CELE_Y57G11C.9 (RRM domain-containing protein), Caenorhabditis elegans

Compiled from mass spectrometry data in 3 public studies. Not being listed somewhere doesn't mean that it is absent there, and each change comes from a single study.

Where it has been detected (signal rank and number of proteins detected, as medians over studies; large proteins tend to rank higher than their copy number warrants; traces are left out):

- young adult — #3100 of 5200 (2 studies, 3100 to 3200)
- whole animal — #3600 of 6000 (1 study)

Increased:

- ufd-3 mutant vs wild type, in whole Caenorhabditis elegans worms: 1.8-fold (n=3)